Title: TLE1 (Transducin-like enhancer protein 1), Homo sapiens

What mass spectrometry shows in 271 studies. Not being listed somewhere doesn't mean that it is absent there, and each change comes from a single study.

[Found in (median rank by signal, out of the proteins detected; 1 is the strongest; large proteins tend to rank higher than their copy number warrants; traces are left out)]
• MAST109 cells [no. 1600 of 8700 (1 study)]
• embryoid bodies [no. 1500 of 7200 (1 study)]
• Mast97 cells [no. 1700 of 8700 (1 study)]
• pluripotent stem cells [no. 1600 of 5600 (1 study)]
• KCNR cells [no. 2100 of 8700 (1 study)]
• BT-474 cells [no. 1800 of 6100 (3 studies, 1400 to 2900)]
• brain organoids (Homo sapiens with Oropouche virus) [no. 1700 of 5200 (1 study)]
• BeWo b30 cells [no. 1500 of 4000 (1 study)]
• iPSC-derived neurons [no. 1900 of 6600 (3 studies, 1800 to 3100)]
• trophectoderm-like cells [no. 2300 of 8600 (1 study)]
• SEM cells [no. 2300 of 8100 (1 study)]
• LX-2 cells [no. 2200 of 7300 (2 studies, 2200 to 2300)]
• IGROV1 cells [no. 1900 of 5200 (1 study)]
• stem cell-derived cerebral organoids [no. 2100 of 5600 (1 study)]
• ES-2 cells [no. 2000 of 4800 (1 study)]
• SK-OV-3 cells [no. 2000 of 4900 (1 study)]
• KM12C cells [no. 2400 of 6800 (1 study)]
• A549 cells (Homo sapiens with Influenza A virus) [no. 2700 of 8600 (3 studies, 2600 to 2700)]
• dentate gyrus [no. 2000 of 4900 (1 study)]
• PSN1 cells [no. 2900 of 8900 (1 study)]
• JHOC-5 cells [no. 2500 of 6900 (2 studies, 2400 to 2700)]
• kidney organoids [no. 1800 of 3500 (1 study)]
• HT-29 cells [no. 2800 of 8300 (4 studies, 2200 to 5000)]
• Flp-In 293 cells [no. 2700 of 7700 (1 study)]
• neural stem cell spheroids [no. 1600 of 2600 (1 study)]
• KM12SM cells [no. 2500 of 6700 (1 study)]
• induced neurons [no. 2700 of 7600 (3 studies, 1500 to 3500)]
• pancreatic β-like cell spheroids [no. 1500 of 2400 (1 study)]
• HEK293 Flp-In cells [no. 2800 of 8400 (1 study)]
• embryonic stem cells [no. 2900 of 9000 (3 studies, 2900 to 5400)]
• cortical organoids [no. 2200 of 4800 (1 study)]
• 1321N1 cells [no. 3300 of 11000 (1 study)]
• SK-MEL-2 cells [no. 2600 of 6600 (1 study)]
• HCCLM3 cells [no. 2500 of 5800 (1 study)]
• HEK293T cells [no. 2800 of 7100 (19 studies, middle half 1900 to 3600)]
• hESC-derived organoids [no. 2800 of 7200 (1 study)]
• cerebral organoids [no. 2900 of 7200 (4 studies, 1700 to 4100)]
• A549 cells (Homo sapiens with Simian adenovirus Y25 with Severe acute respiratory syndrome coronavirus 2) [no. 2700 of 6400 (1 study)]
• A549 cells [no. 2900 of 7400 (14 studies, middle half 2600 to 3300)]
• induced pluripotent stem cells [no. 3000 of 7700 (12 studies, middle half 1900 to 3800)]
• NIH:OVCAR-3 cells [no. 2400 of 4900 (1 study)]
• Huh-7 Lunet cells [no. 1800 of 2700 (1 study)]
• pheochromocytoma cells [no. 2100 of 3600 (1 study)]
• medulloblastoma [no. 3200 of 8200 (1 study)]
• HFFF2 cells [no. 2900 of 6700 (1 study)]
• medulloblastoma tumor [no. 3200 of 8300 (1 study)]
• iPS cells [no. 2100 of 3400 (3 studies, 2000 to 2200)]
• neural stem cells [no. 3300 of 8400 (2 studies, 2100 to 4500)]
• differentiated neural progenitor cells [no. 2800 of 5900 (1 study)]
• iPSC-derived cardiac cells [no. 3100 of 6800 (1 study)]
• MFM223 and MDA-MB-231 cells [no. 3100 of 6900 (1 study)]
• SK-N-BE(2) cells [no. 3100 of 6800 (2 studies, 2200 to 4000)]
• H9 embryonic stem cells [no. 2500 of 4600 (1 study)]
• Jurkat cells [no. 3300 of 7500 (5 studies, 1700 to 5100)]
• patient-derived glioblastoma cells [no. 2400 of 4100 (1 study)]
• lung adenocarcinoma cells [no. 3200 of 7100 (2 studies, 2800 to 3600)]
• HUVEC [no. 3600 of 8900 (2 studies, 3000 to 4100)]
• KURAMOCHI cells [no. 2700 of 5100 (1 study)]
• T24 cells [no. 3300 of 7700 (2 studies, 2900 to 3700)]
• DLD-1 cells [no. 3400 of 8100 (2 studies, 2200 to 4600)]
• HEK293 cells [no. 3200 of 7100 (23 studies, middle half 2000 to 4100)]
• iPSC-derived cortical neurons [no. 2800 of 5500 (2 studies, 2600 to 3000)]
• OVSAHO cells [no. 2700 of 5000 (1 study)]
• A-498 cells [no. 3300 of 7400 (1 study)]
• stem cell-derived islets [no. 2600 of 4700 (1 study)]
• OVCAR-3 cells [no. 3600 of 8700 (2 studies, 2300 to 4900)]
• endothelial colony forming cells [no. 3600 of 8300 (1 study)]
• iPSC-derived myoblasts [no. 3000 of 5700 (1 study)]
• BT-549 cells [no. 3100 of 6100 (2 studies, 1700 to 4400)]
• Hs 578T cells [no. 2900 of 5500 (1 study)]
• HepG2 cells [no. 3500 of 7700 (11 studies, middle half 3000 to 4300)]
• MDA-MB-231 cells [no. 3500 of 7700 (7 studies, 2500 to 5700)]
• Flp-In T-REx 293 cells [no. 3700 of 8300 (1 study)]
• H441 cells [no. 3500 of 7700 (2 studies, 2500 to 4500)]
• NCI-H660 cells [no. 3900 of 9500 (1 study)]
• kidney tubular epithelial cells [no. 3900 of 9200 (1 study)]
• pancreatic cancer cells [no. 3200 of 6300 (1 study)]
• trophoblast stem cells [no. 2700 of 4400 (1 study)]
• A2780 cells [no. 3500 of 7300 (1 study)]
• 22Rv1 cells [no. 3500 of 7300 (1 study)]
• PANC-1 cells [no. 3500 of 7200 (2 studies, 3300 to 3800)]
• THP-1 cells (Homo sapiens with Semliki Forest virus) [no. 2900 of 4900 (1 study)]
• HaCaT cells [no. 4000 of 9000 (2 studies, 3300 to 4600)]
• HFFF2 cells (Homo sapiens with Human betaherpesvirus 5) [no. 3500 of 6800 (1 study)]
• foreskin fibroblasts [no. 3600 of 7200 (1 study)]
• A375R cells [no. 3200 of 5600 (1 study)]
• mesenchymal stem cells [no. 3600 of 6800 (1 study)]
• midbrain organoids [no. 3400 of 6300 (1 study)]
• pancreatic islets [no. 3000 of 4700 (1 study)]
• MCF-7 cells [no. 3800 of 7600 (10 studies, middle half 2800 to 4300)]
• astrocytes (Homo sapiens with Human immunodeficiency virus 1 with Severe acute respiratory syndrome coronavirus 2) [no. 3200 of 5600 (1 study)]
• iPSC-derived midbrain progenitor cells [no. 3600 of 6700 (1 study)]
• RKO cells [no. 3600 of 7000 (1 study)]
• SKOV3-IP1 cells [no. 3500 of 6300 (1 study)]
• astrocytes [no. 3300 of 5600 (1 study)]
• colon cancer cells [no. 3400 of 6100 (1 study)]
• HMC3 cells [no. 4000 of 8200 (1 study)]
• QBI-293 cells [no. 3700 of 7000 (1 study)]
• SH-SY5Y cells [no. 4000 of 8000 (10 studies, middle half 2900 to 4400)]
• Huh7 cells (Homo sapiens with MERS coronavirus) [no. 3700 of 6900 (1 study)]
• MDA-MB-468 cells [no. 4200 of 8800 (2 studies, 2900 to 5600)]
• astrocytes (Homo sapiens with Severe acute respiratory syndrome coronavirus 2) [no. 3400 of 5600 (1 study)]
• iPSC-derived astrocytes (Homo sapiens with JC polyomavirus) [no. 4000 of 7600 (1 study)]
• Huh7 cells [no. 4000 of 7400 (7 studies, 2500 to 5700)]
• BE(2)-C cells [no. 4000 of 7400 (1 study)]
• ovarian tumor [no. 4400 of 8900 (1 study)]
• PC-3 cells [no. 4500 of 9000 (1 study)]
• NCI-H1975 cells [no. 4200 of 7900 (1 study)]
• GAMG cells [no. 4000 of 7000 (2 studies, 3900 to 4100)]
• white matter [no. 4000 of 6900 (1 study)]
• HPNE cells [no. 3400 of 4900 (1 study)]
• blastocyst [no. 3700 of 5800 (1 study)]
• liver endothelial cells [no. 4400 of 8400 (1 study)]
• blood outgrowth endothelial cells [no. 4400 of 8300 (1 study)]
• cardiac endothelial cells [no. 4400 of 8400 (1 study)]
• A375 cells [no. 4200 of 7400 (6 studies, 2400 to 4700)]
• iPSC-derived cardiomyocytes [no. 4500 of 8600 (2 studies, 2700 to 6300)]
• prostate cancer cells [no. 4800 of 9600 (1 study)]
• SW1990 cells [no. 4100 of 7000 (1 study)]
• lung endothelial cells [no. 4500 of 8500 (1 study)]
• OECM-1 cells [no. 4000 of 6700 (1 study)]
• THP-1 cells [no. 3500 of 5100 (3 studies, 1900 to 4000)]
• neural progenitor cells [no. 4200 of 7500 (2 studies, 3200 to 5300)]
• A549-ACE2 cells (Homo sapiens with Severe acute respiratory syndrome-related coronavirus) [no. 3700 of 5700 (1 study)]
• SW480 cells [no. 4100 of 6900 (3 studies, 1800 to 4500)]
• head and neck squamous cell carcinoma tumor [no. 4800 of 9200 (1 study)]
• brain endothelial cells [no. 4600 of 8500 (1 study)]
• fibroblasts [no. 4400 of 7600 (1 study)]
• Hep3B2.1-7 cells [no. 4100 of 6600 (1 study)]
• OPM-2 cells [no. 4600 of 8100 (1 study)]
• induced hepatocytes [no. 3900 of 5900 (1 study)]
• renal proximal tubular epithelial cells (Homo sapiens with BK polyomavirus) [no. 4400 of 7500 (1 study)]
• renal proximal tubular epithelial cells [no. 4400 of 7500 (1 study)]
• A549-ACE2 cells (Homo sapiens with Severe acute respiratory syndrome coronavirus 2) [no. 3800 of 5700 (1 study)]
• Panc 10.05 cells [no. 3800 of 5500 (1 study)]
• MCF10A cells [no. 4400 of 7200 (3 studies, 3500 to 4700)]
• OVCAR-8 cells [no. 4000 of 6000 (1 study)]
• HT-1080 cells [no. 4800 of 8500 (2 studies, 4000 to 5500)]
• germinal vesicle oocytes [no. 4000 of 6000 (1 study)]
• JJN-3 cells [no. 4800 of 8400 (1 study)]
• Calu-3 cells (Homo sapiens with Severe acute respiratory syndrome coronavirus 2) [no. 4600 of 7500 (2 studies, 4000 to 5100)]
• cultured breast cell line [no. 4400 of 6900 (1 study)]
• KM12 cells [no. 4300 of 6700 (1 study)]
• LM2 cells [no. 4500 of 7100 (1 study)]
• cultured adipocytes [no. 4100 of 6000 (1 study)]
• HCT116 cells [no. 5000 of 8700 (2 studies, 4300 to 5600)]
• aortic endothelial cells [no. 5000 of 8600 (1 study)]
• RCC4 cells [no. 4300 of 6300 (1 study)]
• 2-cell embryo [no. 4300 of 6100 (1 study)]
• kidney endothelial cells [no. 5100 of 8500 (1 study)]
• SNU-423 cells [no. 4500 of 6600 (1 study)]
• U-87 MG cells [no. 4800 of 7400 (1 study)]
• LNCaP cells [no. 5500 of 8800 (1 study)]
• SK-MEL-147 cells [no. 5200 of 8000 (1 study)]
• MEL202 R625G-DEG cells [no. 5200 of 7900 (1 study)]
• prefrontal cortex [no. 5500 of 8500 (1 study)]
• colon organoids [no. 5100 of 7500 (1 study)]
• LP-1 cells [no. 5500 of 8100 (1 study)]
• lentoid bodies [no. 5800 of 8700 (1 study)]
• iPSC-derived macrophages [no. 6000 of 9100 (1 study)]
• lymphoma cell lines [no. 6000 of 9100 (1 study)]
• T-REx-293 cells [no. 6000 of 8900 (1 study)]
• iPSC-derived dopaminergic neurons [no. 5900 of 8800 (1 study)]
• colorectal tumor [no. 6500 of 10000 (1 study)]
• LS180 cells [no. 6800 of 11000 (1 study)]
• SK-MEL-28 cells [no. 6800 of 11000 (1 study)]
• Merkel cell carcinoma xenograft tumor (Homo sapiens with Mus musculus) [no. 7300 of 11000 (1 study)]

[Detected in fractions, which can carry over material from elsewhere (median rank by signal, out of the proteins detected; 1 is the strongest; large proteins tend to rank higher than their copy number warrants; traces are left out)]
• HEK293F cells, nucleus [no. 1500 of 5100 (1 study)]

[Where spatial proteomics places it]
• nucleosol [HCC827 cells, MCF7 cells, NCI-H322 cells]
• nucleus [NCI-H1568 cells, NCI-H1975 cells, NCI-H2009 cells]

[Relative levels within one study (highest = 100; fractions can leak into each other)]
• biliary tract cancer cell lines 100, pleura cancer cell lines 78, endometrium cancer cell lines 77, ovary cancer cell lines 67, down to haematopoietic and lymphoid cancer cell lines 32
• HCC1187 cells 100, MCF7 cells 95, HCC1569 cells 79, HCC1954 cells 77, down to BT-549 cells 52
• MCF7 cells 100, SUM149PT cells 87, HCC1143 cells 83, BT-20 cells 64, down to MDA-MB-157 cells 40
• HCC1599 cells 100, MDA-MB-468 cells 58, MDA-MB-231 cells 54, SUM185PE cells 52, down to BT-549 cells 38
• embryoid bodies 100, induced pluripotent stem cells 82, foreskin fibroblasts 41
• induced pluripotent stem cells 100, HT-29 cells 61, RKO cells 30
• A375 cells 100, RPMI-7951 cells 82, G-361 cells 74, SK-MEL-3 cells 62, down to SH-4 cells 26
• REH cells 100, COG-LL-319h cells 84, COG-LL-402h cells 84, MHH-CALL-3 cells 74, down to MOLT-14 cells 12
• Huh7 cells 100, Hep3B cells 85, HuH-6 cells 70, PH5CH hepatocytes 69, down to PLC/PRF/5 cells 20
• Huh7 cells 100, Hep3B cells 85, PH5CH-LTm cells 81, PH5CM-LTb1 cells 72, down to PLC/PRF/5 cells 20
• fractions of neural stem cells: whole 100, cytosol 98, nucleus 28
• fractions of HEK293T cells: whole 100, microsomes 58, REEP5-positive ER membrane vesicles 42

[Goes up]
• human BeWo b30 placental choriocarcinoma cells; lavender essential oil (30 ug/ml, 48 h) vs DMSO: 3.1-fold (n=4)
• cultured human cells; FBL knockdown vs scrambled control, 48 h: 1.3-fold (n=3)
• cultured human cells; FBL knockdown vs scrambled control, 96 h: 1.3-fold (n=3)
• patient-derived GNS166 glioma stem cells cultured as adherent neural stem cell cultures; 5 µM FRB44 vs untreated: 1.7-fold (n=4)
• H9 human embryonic stem cells differentiating into induced neurons by NGN2 induction; day 10 vs day 0 of neuronal differentiation: 1.5-fold (n=2)
• H9 human embryonic stem cells differentiating into induced neurons by NGN2 induction; day 12 vs day 0 of neuronal differentiation: 1.9-fold (n=2)
• human iPSC-derived NGN2-induced glial-free excitatory neurons (igNeurons) differentiated from iPSCs; 9 days of differentiation vs undifferentiated iPSCs: 1.5-fold (n=3)
• human induced pluripotent stem cells 201B7 vs human dermal fibroblasts HDF1388 in culture; iPSC 201B7 vs parental dermal fibroblasts: 3.2-fold (n=3)
• liver tissue from patients with hepatocellular carcinoma; hepatocellular carcinoma tumor vs adjacent non-tumor tissue: 2-fold (n=124)
• human LNCaP cells grown in charcoal-stripped serum medium; 10 nM R1881 vs ethanol vehicle: 2.6-fold (n=3)
• 3D neural stem cell spheroids derived from human SBAD2 iPSCs by neural induction vs human SBAD2 induced pluripotent stem cells; day 21 neural stem cells vs day 0 iPSCs: 1.6-fold (n=5)
• in vitro differentiated human SGBS adipocytes; rosiglitazone vs DMSO (4 days): 2.5-fold (n=4)
• in vitro differentiated human SGBS adipocytes; 10 µM TBBPS vs DMSO (4 days): 1.9-fold (n=4)
• in vitro differentiated human SGBS adipocytes; 10 µM TCBPS vs DMSO (4 days): 1.8-fold (n=4)
• in vitro differentiated human SGBS adipocytes; rosiglitazone vs DMSO (8 days): 2.4-fold (n=3); this study has 2 more such comparisons
• full-thickness skin biopsies from leg wounds of healthy older adults; 2 days after wounding vs 1 day after wounding: 1.6-fold (n=14)
• human pluripotent stem cells differentiating into cerebral organoids; 4 days vs 0 min of differentiation: 1.6-fold (n=4)
• human pluripotent stem cells differentiating into cerebral organoids; 8 days vs 0 min of differentiation: 1.5-fold (n=4)
• human THP-1 cells; Semliki Forest virus infection vs mock: 1.6-fold (n=4)

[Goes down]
• human 22Rv1 prostate cancer cells vs human RWPE-1 benign prostate epithelial cells; 22Rv1 prostate cancer cells vs benign RWPE-1 cells, both in MEM: quantified only in RWPE-1 MEM (n=3)
• human A375 melanoma cells; gemcitabine plus JNK-IN-8 vs gemcitabine alone: quantified only in gemcitabine (n=3)
• human A375 melanoma cells; CR-1-31-B (10 nM, 36 h) vs DMSO: 1.7-fold (n=4)
• human Calu-3 cells; SARS-CoV-2 infection (24 h) vs mock: 1.4-fold (n=3)
• 10-week cortical organoids differentiated from human induced pluripotent stem cells vs human induced pluripotent stem cells (UCLiOO017-A-1 line); cortical organoids (IDMA medium) vs undifferentiated iPSCs: 2.4-fold (n=3)
• embryoid bodies differentiated from human H9 embryonic stem cells vs human H9 embryonic stem cells; embryoid body differentiation vs undifferentiated stem cells: 1.4-fold (n=3)
• human HEK293T cells; MLN4924 vs DMSO in cysteine-free medium: 1.9-fold (n=4)
• human Huh7 cells; 10 µM DUBTAC A1 (48 h) vs DMSO: 2.7-fold (n=3)
• proliferative early-passage human IMR90 lung fibroblasts; Inflachromene (5 days) vs untreated: 1.6-fold (n=3)
• proliferative early-passage human IMR90 lung fibroblasts; serum starvation (0.01% FBS, 1 day) vs complete medium: 1.9-fold (n=3)
• H9 human embryonic stem cells differentiating into induced neurons by NGN2 induction; day 1 vs day 0 of neuronal differentiation: 2.1-fold (n=2)
• H9 human embryonic stem cells differentiating into induced neurons by NGN2 induction; day 2 vs day 0 of neuronal differentiation: 4.9-fold (n=2)
• H9 human embryonic stem cells differentiating into induced neurons by NGN2 induction; day 4 vs day 0 of neuronal differentiation: 3-fold (n=2)
• human iPSC-derived NGN2-induced glial-free excitatory neurons (igNeurons) differentiated from iPSCs; day 15 vs day 9 of differentiation: 1.6-fold (n=3)
• human iPSC-derived NGN2-induced glial-free excitatory neurons (igNeurons) differentiated from iPSCs; day 40 neurons vs undifferentiated iPSCs: quantified only in iPSC day 0 (n=3)
• human H9 embryonic stem cell-derived induced neurons at day 20 of differentiation; ATG12 knockout vs wild type: 1.4-fold (n=4)
• human iPSC-derived cardiomyocytes; day 60 vs day 5 of maturation, wild type: 28-fold (n=3)
• human iPSC-derived cardiomyocytes; day 60 vs day 5 of maturation, cTnC D65A mutant: 31-fold (n=3)
• human induced pluripotent stem cells differentiated into keratinocytes in culture; day 17 of differentiation vs day 0: 2.1-fold (n=5)
• human KOLF2.1J iPSCs differentiated into neurons in culture; day 3 of neuronal differentiation vs undifferentiated iPSCs: 1.6-fold (n=5)
• human KOLF2.1J iPSCs differentiated into neurons in culture; day 14 of neuronal differentiation vs undifferentiated iPSCs: 2.1-fold (n=5)
• human KOLF2.1J iPSCs differentiated into neurons in culture; day 21 of neuronal differentiation vs undifferentiated iPSCs: 2.8-fold (n=5)
• human KOLF2.1J iPSCs differentiated into neurons in culture; day 28 of neuronal differentiation vs undifferentiated iPSCs: 5.1-fold (n=5)
• human NGN3-inducible iPSC-derived neurons (NGN3m line) differentiated in culture; day 3 vs day 0 of doxycycline-induced NGN3 differentiation: 1.7-fold (n=3)
• human Ff-I01 iPSCs differentiated into hepatocyte-like cells in 2D culture; day 7 of differentiation vs day 0 iPSCs: 1.6-fold (n=3)
• human Ff-I01 iPSCs differentiated into hepatocyte-like cells in 2D culture; day 9 of differentiation vs day 0 iPSCs: 1.9-fold (n=3)
• human Ff-I01 iPSCs differentiated into hepatocyte-like cells in 2D culture; day 11 of differentiation vs day 0 iPSCs: 1.9-fold (n=3)
• human Ff-I01 iPSCs differentiated into hepatocyte-like cells in 2D culture; day 13 of differentiation vs day 0 iPSCs: 2-fold (n=3); this study has 2 more such comparisons
• human JeKo-1 mantle cell lymphoma cells with CRISPR activation; CTL019 CAR-T cells (3 days) vs no CAR-T cells, non-targeting control: 1.6-fold (n=3)
• human JMSU1 bladder cancer cells; erdafitinib-resistant vs parental: 1.6-fold (n=3)
• immortalized human KM155C25 skeletal muscle satellite cells; differentiation day 1 (24 h) vs proliferating myoblasts (day -1): 1.4-fold (n=3)
• immortalized human KM155C25 skeletal muscle satellite cells; differentiation day 2 (48 h) vs proliferating myoblasts (day -1): 1.5-fold (n=3)
• immortalized human KM155C25 skeletal muscle satellite cells; differentiation day 3 (72 h) vs proliferating myoblasts (day -1): 2-fold (n=3)
• immortalized human KM155C25 skeletal muscle satellite cells; differentiation day 4 (96 h) vs proliferating myoblasts (day -1): 1.6-fold (n=3)
• human LNCaP prostate cancer cells vs human RWPE-1 benign prostate epithelial cells; LNCaP prostate cancer cells vs benign RWPE-1 cells, both in MEM: 1.7-fold (n=3)
• IL-2 expanded human MAIT cells isolated from blood and cultured; stimulation (anti-CD3/CD28, IL-12, IL-18, 18 h) vs IL-2 only: 1.7-fold (n=4)
• human MCF7 breast cancer cells; tamoxifen-resistant (TAMR) vs parental, both serum-starved and unstimulated: 2.9-fold (n=3)
• human MCF7 breast cancer cells; tamoxifen-resistant (TAMR) cells with 4-hydroxytamoxifen vs parental cells in normal medium: 2.1-fold (n=3)
• human MDA-MB-231 breast cancer cells; palbociclib (7 days) vs DMSO, in serum-containing medium: 1.5-fold (n=2)
• human MDA-MB-231 breast cancer cells; palbociclib (7 days) vs DMSO, serum-free medium for the last 24 h: 1.5-fold (n=3)
• human MDA-MB-231 triple-negative breast cancer cells; radioresistant vs parental (radiosensitive): 1.7-fold (n=3)
• human NCI-H1944 lung adenocarcinoma cells; IFN-γ (48 h) vs no IFN-γ, both with negative control siRNA: 2-fold (n=3)
• human NCI-H1944 lung adenocarcinoma cells; IFN-γ (48 h) vs no IFN-γ, both with PTP4A1 siRNA: 1.4-fold (n=3)
• pancreatic cells differentiated in vitro from human embryonic stem cell line HUES8; day 59 duct-like organoids vs day 13 pancreatic progenitors: 1.8-fold (n=3)
• human PaTu-8902 pancreatic cancer cells; 5 uM brequinar (7 days) vs DMSO: 1.4-fold (n=3)
• human PC3 cells; compound T (48 h) vs DMSO: 1.5-fold (n=3)
• in vitro differentiated human SGBS adipocytes; 10 µM TBBPA vs DMSO (8 days): 1.8-fold (n=4)
• human SH-SY5Y neuroblastoma cells; retinoic acid in 10% FBS for 6 days vs undifferentiated: 2.1-fold (n=3)
• human SH-SY5Y neuroblastoma cells; retinoic acid then retinoic acid plus TPA in 10% FBS for 6 days vs undifferentiated: 1.6-fold (n=3)
• human SH-SY5Y neuroblastoma cells; retinoic acid in 3% FBS for 6 days vs undifferentiated: 2.3-fold (n=3)
• human SH-SY5Y neuroblastoma cells; retinoic acid then retinoic acid plus TPA in 3% FBS for 6 days vs undifferentiated: 1.8-fold (n=3)
• intact dorsal forebrain-enriched telencephalic organoids grown from human H9 embryonic stem cells; day 60 vs day 40: 1.5-fold (n=3)
• PMA-differentiated human THP-1 macrophages vs human THP-1 cells; PMA-differentiated M0 macrophages vs undifferentiated THP-1 monocytes: 5.5-fold (n=3)
• human U251 glioblastoma cells under continuous temozolomide treatment; temozolomide for 6 days vs untreated: 2-fold (n=5)
• human U251 glioblastoma cells under continuous temozolomide treatment; temozolomide for 10 days vs untreated: 1.5-fold (n=5)
• human WI-38 fibroblast cells; aging vs control: 1.8-fold

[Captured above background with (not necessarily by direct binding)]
• BioID streptavidin pull-downs of BirA*-GR from human Flp-In T-REx 293 cells vs streptavidin pull-downs of BirA* control from human Flp-In T-REx 293 cells; BirA*-GR pull-down vs BirA* alone, both with dexamethasone: quantified only in GR Dex (n=2)
• streptavidin BioID pull-downs from human HEK293 T-REx Flp-In cells; BirA*-CAPAM pull-down vs BirA* alone: quantified only in CAPAM bait (n=3)
• APEX proximity-labelling streptavidin pull-downs from human HEK293 cells expressing mu-opioid receptor; EYA4-APEX vs cytosolic APEX: 9-fold (n=3)
• tandem affinity purifications from human HEK Flp-In cells; INTS13 C-terminal deletion pull-down vs GFP control, heat stress: 110-fold (n=4)
• pull-downs from the nuclear fraction of DSP-crosslinked human HEK293-F cells; anti-CCT3 IP vs mock IgG IP, nuclear fraction: quantified only in nucleus CCT3 (n=4)
• streptavidin pull-downs of biotinylated proteins from human HEK293T cells; N-terminal BirA-PAX3-FOXO1 proximity labelling vs BirA alone: 12-fold (n=4)
• streptavidin pull-downs of biotinylated proteins from human HEK293T cells; C-terminal BirA-PAX3-FOXO1 proximity labelling vs BirA alone: 17-fold (n=4)
• streptavidin pull-downs of biotinylated proteins from human HEK293T cells expressing BioID-Myc constructs; BioID-Myc-EYA4 pull-down vs BioID-Myc alone: 3.1-fold (n=4)
• streptavidin pull-downs of biotinylated proteins from human HEK293T cells; split TurboID tau repeat domain proximity labeling vs mock transfection: quantified only in split TurboID TauRD (n=6)
• streptavidin pull-downs of BioID fusions from human NCI-H660 cells; FOXA1-BioID vs GFP-BioID: 7.5-fold (n=3)
• streptavidin pull-downs of BioID fusions from human NCI-H660 cells; FOXA2-BioID vs GFP-BioID: 15-fold (n=3)
• streptavidin pull-downs from human U2OS cells expressing myc-BirA* constructs; myc-BirA*-TLE1 proximity labelling vs myc-BirA* alone: quantified only in TLE1 bait (n=2)

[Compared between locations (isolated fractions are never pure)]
• laser-microdissected epithelial cells from human fallopian tube lesions and high-grade serous carcinoma; FOXJ1-positive vs FOXJ1-negative epithelium: 1.6-fold lower (n=25)
• Homo sapiens; fibroblasts vs iPSCs: 2-fold lower (n=3)
• Homo sapiens HEK293F cells; nuclear fraction vs cytoplasmic fraction: quantified only in nucleus input (n=4)
• human HEK293T cells expressing cleavable epitope-tagged REEP5; microsomes vs cell lysate: 1.8-fold lower (n=3)
• human HEK293T cells expressing cleavable epitope-tagged SEC61b; microsomes vs cell lysate: 1.6-fold lower (n=3)
• Homo sapiens; HT-29 cells vs iPSCs: 1.6-fold lower (n=3)
• Homo sapiens; hiPS cells vs HEK293 cells, both carrying inducible KRAB-dCas9: 2.8-fold lower (n=3)
• Homo sapiens iPSC-derived cortical neurons; neurites vs somata, wild-type ZNF804A: 1.7-fold lower (n=5)
• Homo sapiens; KURAMOCHI vs CAOV3 cells: quantified only in KURAMOCHI (n=6)
• human neural stem cells; nucleus vs whole cell input: 3.7-fold lower (n=4)
• human neural stem cells; nucleus vs cytosol: 3.6-fold lower (n=4)
• Homo sapiens; RKO cells vs iPSCs: 3.3-fold lower (n=3)

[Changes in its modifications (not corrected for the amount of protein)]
• K225 acetylation (Q04724): human JJN3 multiple myeloma cells; KANSL2 knockout vs wild type: 1.9-fold higher (n=4)
• S286 phosphorylation (Q04724): human 5637 bladder cancer cells; hypoxia and glucose deprivation vs normoxia and glucose-replete: 2.5-fold lower (n=3)
• S286 phosphorylation (Q04724): human 59M ovarian cancer cells; CT45 siRNA vs control siRNA, untreated: 1.5-fold lower (n=4)
• S286 phosphorylation (Q04724): human NCI-H358 lung cancer cells; MRTX1257 (72 h) vs DMSO: 1.6-fold higher (n=4)
• S286 phosphorylation (Q04724): human PANC-1 pancreatic carcinoma cells; vvDD-IL2 vaccinia virus infection vs mock: 1.3-fold lower (n=4)
• S286 phosphorylation (Q04724): human pluripotent stem cells differentiating into cerebral organoids; 4 days vs 0 min of differentiation: 1.5-fold higher (n=4)
• S286 phosphorylation (Q04724): human U251 glioblastoma cells; 10 µM L41 (72 h) vs untreated: 1.5-fold higher (n=4)
• T312 phosphorylation (Q04724): human NCI-H358 lung cancer cells; MRTX1257 (24 h) vs DMSO: 1.8-fold higher (n=4)
• T312 phosphorylation (Q04724): human RPE-1 retinal pigment epithelial cells; DYRK1A(WT)-SFB overexpression vs parental: 2.6-fold lower (n=4)
• T312 phosphorylation (Q04724): human RPE-1 retinal pigment epithelial cells; kinase-dead DYRK1A(K188R)-SFB vs wild-type DYRK1A-SFB overexpression: 2-fold higher (n=4)
• T312 phosphorylation (Q04724): human pluripotent stem cells differentiating into cerebral organoids; 4 days vs 0 min of differentiation: 1.4-fold higher (n=4)
• T312 phosphorylation (Q04724): human pluripotent stem cells differentiating into cerebral organoids; 8 days vs 0 min of differentiation: 1.7-fold higher (n=4)
• T312 phosphorylation (Q04724): human SW837 colorectal cancer cells; MRTX1257 (24 h) vs DMSO: 1.3-fold higher (n=4)
• T319 phosphorylation (Q04724): human NCI-H358 lung cancer cells; MRTX1257 (24 h) vs DMSO: 1.7-fold higher (n=4)
• T319 phosphorylation (Q04724): human NCI-H358 lung cancer cells; MRTX1257 (72 h) vs DMSO: 1.8-fold higher (n=4)
• T319 phosphorylation (Q04724): human SW837 colorectal cancer cells; MRTX1257 (24 h) vs DMSO: 1.6-fold higher (n=4)
• T319 phosphorylation (Q04724): human SW837 colorectal cancer cells; MRTX1257 (72 h) vs DMSO: 1.5-fold higher (n=4)